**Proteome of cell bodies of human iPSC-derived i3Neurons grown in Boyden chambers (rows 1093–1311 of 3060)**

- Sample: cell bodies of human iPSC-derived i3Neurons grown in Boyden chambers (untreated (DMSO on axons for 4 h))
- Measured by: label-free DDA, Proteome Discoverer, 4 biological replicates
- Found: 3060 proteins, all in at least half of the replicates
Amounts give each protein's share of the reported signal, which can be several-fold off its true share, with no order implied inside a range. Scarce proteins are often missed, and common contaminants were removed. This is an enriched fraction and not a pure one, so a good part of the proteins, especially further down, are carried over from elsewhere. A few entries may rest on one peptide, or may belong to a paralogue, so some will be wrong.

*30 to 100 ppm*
- Complex I assembly factor ACAD9, mitochondrial (ACAD9)
- Short/branched chain specific acyl-CoA dehydrogenase, mitochondrial (ACADSB)
- Acyl-coenzyme A thioesterase 13 (ACOT13)
- Low molecular weight phosphotyrosine protein phosphatase (ACP1)
- Adenosylhomocysteinase 3 (AHCYL2)
- Adenylate kinase isoenzyme 1 (AK1)
- Aldehyde dehydrogenase family 3 member A2 (ALDH3A2)
- Delta-1-pyrroline-5-carboxylate dehydrogenase, mitochondrial (ALDH4A1)
- THO complex subunit 4 (ALYREF)
- Ankyrin-1 (ANK1)
- Rabankyrin-5 (ANKFY1)
- Annexin A7 (ANXA7)
- ADP-ribosylation factor 6 (ARF6)
- Actin-related protein 2/3 complex subunit 5 (ARPC5)
- Plasma membrane calcium-transporting ATPase 2 (ATP2B2)
- Plasma membrane calcium-transporting ATPase 4 (ATP2B4)
- Phospholipid-transporting ATPase IB (ATP8A2)
- Large proline-rich protein BAG6 (BAG6)
- 3'(2'),5'-bisphosphate nucleotidase 1 (BPNT1)
- Transcription factor BTF3 (BTF3)
- eIF5-mimic protein 2 (BZW1)
- eIF5-mimic protein 1 (BZW2)
- Calcium-binding protein 39 (CAB39)
- Cell adhesion molecule 3 (CADM3)
- Adenylyl cyclase-associated protein 2 (CAP2)
- Chromobox protein homolog 3 (CBX3)
- Cell division control protein 42 homolog (CDC42)
- Cyclin-dependent kinase 5 (CDK5)
- CLIP-associating protein 1 (CLASP1)
- C-Maf-inducing protein (CMIP)
- UMP-CMP kinase (CMPK1)
- Contactin-associated protein 1 (CNTNAP1)
- Coatomer subunit gamma-1 (COPG1)
- COP9 signalosome complex subunit 7b (COPS7B)
- Coronin-1B (CORO1B)
- Cytochrome c oxidase subunit 5B, mitochondrial (COX5B)
- Carboxypeptidase D (CPD)
- Copine-3 (CPNE3)
- Cleavage and polyadenylation specificity factor subunit 6 (CPSF6)
- Carnitine O-palmitoyltransferase 2, mitochondrial (CPT2)
- Probable serine carboxypeptidase CPVL (CPVL)
- Carnitine O-acetyltransferase (CRAT)
- Cystatin-B (CSTB)
- C-terminal-binding protein 2 (CTBP2)
- Catenin delta-2 (CTNND2)
- Cathepsin B (CTSB)
- Cullin-2 (CUL2)
- Cullin-5 (CUL5)
- Protein CutA (CUTA)
- Dynactin subunit 3 (DCTN3)
- Dynactin subunit 4 (DCTN4)
- D-dopachrome decarboxylase (DDT)
- ATP-dependent RNA helicase DDX42 (DDX42)
- Dehydrogenase/reductase SDR family member 7 (DHRS7)
- Endoribonuclease Dicer (DICER1)
- Disco-interacting protein 2 homolog B (DIP2B)
- Disks large homolog 3 (DLG3)
- Dihydropyrimidinase (DPYS)
- Dynein light chain Tctex-type 1 (DYNLT1)
- Enoyl-CoA delta isomerase 1, mitochondrial (ECI1)
- Enhancer of mRNA-decapping protein 4 (EDC4)
- Eukaryotic translation initiation factor 2A (EIF2A)
- Eukaryotic translation initiation factor 2 subunit 2 (EIF2S2)
- Eukaryotic translation initiation factor 3 subunit H (EIF3H)
- Eukaryotic translation initiation factor 5B (EIF5B)
- ELMO domain-containing protein 2 (ELMOD2)
- Ephrin type-B receptor 2 (EPHB2)
- Epidermal growth factor receptor substrate 15-like 1 (EPS15L1)
- Eukaryotic peptide chain release factor subunit 1 (ETF1)
- Exocyst complex component 2 (EXOC2)
- Exocyst complex component 5 (EXOC5)
- Ezrin (EZR)
- RNA 2'-O-methyltransferase FBLL1 (FBLL1)
- Four and a half LIM domains protein 1 (FHL1)
- Protein flightless-1 homolog (FLII)
- Formin-binding protein 1-like (FNBP1L)
- Fibronectin type III and SPRY domain-containing protein 1 (FSD1)
- Cyclin-G-associated kinase (GAK)
- 1,4-alpha-glucan-branching enzyme (GBE1)
- ATPase GET3 (GET3)
- Beta-galactosidase (GLB1)
- Guanine nucleotide-binding protein G(i) subunit alpha-3 (GNAI3)
- G-protein-signaling modulator 1 (GPSM1)
- Glutamate receptor 4 (GRIA4)
- Gasdermin-E (GSDME)
- Glutathione S-transferase omega-1 (GSTO1)
- GTP-binding protein 1 (GTPBP1)
- Histone H3.1 (H3C1)
- High mobility group protein B3 (HMGB3)
- Heterogeneous nuclear ribonucleoprotein F (HNRNPF)
- Heterogeneous nuclear ribonucleoprotein H2 (HNRNPH2)
- Heat shock-related 70 kDa protein 2 (HSPA2)
- Heat shock 70 kDa protein 4L (HSPA4L)
- 17S U2 SnRNP complex component HTATSF1 (HTATSF1)
- IST1 homolog (IST1)
- T-cell immunomodulatory protein (ITFG1)
- Importin subunit alpha-4 (KPNA3)
- GTPase KRas (KRAS)
- Keratin, type I cytoskeletal 19 (KRT19)
- Ragulator complex protein LAMTOR3 (LAMTOR3)
- Delta(14)-sterol reductase LBR (LBR)
- Protein ERGIC-53 (LMAN1)
- S-adenosylmethionine synthase isoform type-2 (MAT2A)
- Mannosyl-oligosaccharide glucosidase (MOGS)
- MAGUK p55 subfamily member 2 (MPP2)
- Methylsterol monooxygenase 1 (MSMO1)
- Cytochrome c oxidase subunit 3 (MT-CO3)
- NADH-ubiquinone oxidoreductase chain 5 (MT-ND5)
- Metaxin-2 (MTX2)
- Mevalonate kinase (MVK)
- N-alpha-acetyltransferase 15, NatA auxiliary subunit (NAA15)
- Alpha-N-acetylgalactosaminidase (NAGA)
- Nicotinamide phosphoribosyltransferase (NAMPT)
- Nuclear autoantigenic sperm protein (NASP)
- Neural cell adhesion molecule 2 (NCAM2)
- Nuclear cap-binding protein subunit 1 (NCBP1)
- BOS complex subunit NCLN (NCLN)
- NADH dehydrogenase [ubiquinone] 1 alpha subcomplex subunit 8 (NDUFA8)
- Acyl carrier protein, mitochondrial (NDUFAB1)
- NADH dehydrogenase [ubiquinone] 1 beta subcomplex subunit 11, mitochondrial (NDUFB11)
- Neuronal growth regulator 1 (NEGR1)
- Nucleolar and coiled-body phosphoprotein 1 (NOLC1)
- Nardilysin (NRDC)
- NSFL1 cofactor p47 (NSFL1C)
- Cytosolic purine 5'-nucleotidase (NT5C2)
- 5'-nucleotidase domain-containing protein 2 (NT5DC2)
- Nuclear pore complex protein Nup155 (NUP155)
- Nuclear pore complex protein Nup205 (NUP205)
- Ornithine aminotransferase, mitochondrial (OAT)
- Serine/threonine-protein kinase OSR1 (OXSR1)
- Propionyl-CoA carboxylase beta chain, mitochondrial (PCCB)
- Prenylcysteine oxidase 1-like (PCYOX1L)
- Xaa-Pro dipeptidase (PEPD)
- Prefoldin subunit 5 (PFDN5)
- ATP-dependent 6-phosphofructokinase, liver type (PFKL)
- Phosphoacetylglucosamine mutase (PGM3)
- Presequence protease, mitochondrial (PITRM1)
- Phospholipase A-2-activating protein (PLAA)
- Plexin-A1 (PLXNA1)
- Mitochondrial-processing peptidase subunit alpha (PMPCA)
- NADPH--cytochrome P450 reductase (POR)
- POU domain, class 4, transcription factor 2 (POU4F2)
- Protein phosphatase 1B (PPM1B)
- Protein phosphatase 1E (PPM1E)
- Protein phosphatase 1G (PPM1G)
- Serine/threonine-protein phosphatase PP1-alpha catalytic subunit (PPP1CA)
- Serine/threonine-protein phosphatase PP1-beta catalytic subunit (PPP1CB)
- Protein phosphatase 3 catalytic subunit alpha (PPP3CA)
- Lysosomal Pro-X carboxypeptidase (PRCP)
- Peroxiredoxin-4 (PRDX4)
- Pre-mRNA-processing factor 40 homolog A (PRPF40A)
- Phosphoribosyl pyrophosphate synthase-associated protein 2 (PRPSAP2)
- 26S proteasome non-ATPase regulatory subunit 4 (PSMD4)
- 26S proteasome non-ATPase regulatory subunit 5 (PSMD5)
- Small ribosomal subunit protein mS39 (PTCD3)
- Prostaglandin E synthase 2 (PTGES2)
- Dihydropteridine reductase (QDPR)
- Ras-related protein Rab-35 (RAB35)
- Rab3 GTPase-activating protein non-catalytic subunit (RAB3GAP2)
- Ras-related protein Rab-5A (RAB5A)
- Rab GTPase-activating protein 1 (RABGAP1)
- Ras-related protein Ral-A (RALA)
- Ran GTPase-activating protein 1 (RANGAP1)
- Histone-binding protein RBBP4 (RBBP4)
- Retinol dehydrogenase 11 (RDH11)
- Transforming protein RhoA (RHOA)
- Large ribosomal subunit protein eL30 (RPL30)
- Large ribosomal subunit protein eL31 (RPL31)
- Small ribosomal subunit protein uS19 (RPS15)
- Small ribosomal subunit protein eS17 (RPS17)
- Ras-related GTP-binding protein A (RRAGA)
- RNA 3'-terminal phosphate cyclase (RTCA)
- RNA transcription, translation and transport factor protein (RTRAF)
- Spliceosome associated factor 3, U4/U6 recycling protein (SART3)
- Myotubularin-related protein 5 (SBF1)
- Secretory carrier-associated membrane protein 5 (SCAMP5)
- Sec1 family domain-containing protein 1 (SCFD1)
- Secretogranin-2 (SCG2)
- Secretogranin-3 (SCG3)
- Protein transport protein Sec61 subunit beta (SEC61B)
- Selenide, water dikinase 1 (SEPHS1)
- Serine incorporator 1 (SERINC1)
- S-phase kinase-associated protein 1 (SKP1)
- WD40 repeat-containing protein SMU1 (SMU1)
- Synaptosomal-associated protein 25 (SNAP25)
- Small nuclear ribonucleoprotein F (SNRPF)
- Signal peptidase complex subunit 2 (SPCS2)
- Signal peptidase complex subunit 3 (SPCS3)
- Squalene monooxygenase (SQLE)
- Proto-oncogene tyrosine-protein kinase Src (SRC)
- Serine/arginine-rich splicing factor 10 (SRSF10)
- Translocon-associated protein subunit delta (SSR4)
- Stathmin-2 (STMN2)
- Activated RNA polymerase II transcriptional coactivator p15 (SUB1)
- Protein SGT1 homolog (SUGT1)
- Synapsin-1 (SYN1)
- TBC1 domain family member 24 (TBC1D24)
- TRPM8 channel-associated factor 1 (TCAF1)
- Testis-expressed protein 10 (TEX10)
- Thy-1 membrane glycoprotein (THY1)
- Mitochondrial import inner membrane translocase subunit TIM50 (TIMM50)
- Delta(14)-sterol reductase TM7SF2 (TM7SF2)
- Transmembrane 9 superfamily member 3 (TM9SF3)
- Transmembrane protein 43 (TMEM43)
- Lamina-associated polypeptide 2, isoforms beta/gamma (TMPO)
- E3 ubiquitin-protein ligase TRIM36 (TRIM36)
- Translin (TSN)
- Tubulin--tyrosine ligase-like protein 12 (TTLL12)
- Thioredoxin domain-containing protein 17 (TXNDC17)
- Thioredoxin reductase 1, cytoplasmic (TXNRD1)
- Splicing factor U2AF 35 kDa subunit (U2AF1)
- Ubiquitin-like modifier-activating enzyme 6 (UBA6)
- NEDD8-conjugating enzyme Ubc12 (UBE2M)
- E3 ubiquitin-protein ligase UBR2 (UBR2)
- Cytochrome b-c1 complex subunit 9 (UQCR10)
- Vimentin (VIM)
- Vacuolar protein sorting-associated protein 26A (VPS26A)
- Vacuolar protein sorting-associated protein VTA1 homolog (VTA1)
- Synaptobrevin homolog YKT6 (YKT6)